Title: AP-2 complex subunit alpha (AP2A1) in Macaca mulatta [H9FQK7]

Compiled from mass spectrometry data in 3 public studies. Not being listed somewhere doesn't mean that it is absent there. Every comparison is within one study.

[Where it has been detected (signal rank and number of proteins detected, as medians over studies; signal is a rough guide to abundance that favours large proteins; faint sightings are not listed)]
* frontal pole	#180 of 6000 (1 study)
* hippocampus	#250 of 5800 (1 study)
* superior temporal gyrus	#260 of 6000 (1 study)
* hypothalamus	#270 of 6100 (1 study)
* supramarginal gyrus	#290 of 6200 (1 study)
* spleen	#720 of 6400 (1 study)
* aortic arch	#670 of 4800 (1 study)
* entorhinal cortex	#390 of 1300 (1 study)
* lung	#860 of 6200 (1 study)
* adrenal gland	#950 of 7100 (1 study)
* dorsolateral prefrontal cortex	#370 of 1100 (1 study)
* primary visual cortex	#420 of 1200 (1 study)
* cecum	#980 of 6500 (1 study)
* kidney	#950 of 5900 (1 study)
* stomach	#1100 of 6600 (1 study)
* pituitary gland	#1200 of 7200 (1 study)
* carotid artery	#1000 of 4500 (1 study)
* ovary	#1000 of 4400 (1 study)
* fallopian tube	#1300 of 6400 (1 study)
* ileocecum	#1300 of 5300 (1 study)
* uterus	#1300 of 4800 (1 study)
* duodenum	#1500 of 5900 (1 study)
* skin of back	#1500 of 5300 (1 study)
* liver	#1400 of 4900 (1 study)
* thymus	#1800 of 6800 (1 study)
* thyroid gland	#1600 of 5000 (1 study)
* pancreas	#1600 of 5300 (1 study)
* femoral vein	#1300 of 3300 (1 study)
* femoral artery	#1400 of 3500 (1 study)
* facial skin	#1800 of 3400 (1 study)
* heart	#2000 of 3300 (1 study)

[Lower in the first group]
* albumin-depleted amniotic fluid from pregnant rhesus macaques | gestation day 135 vs day 85 | 3× (n=7)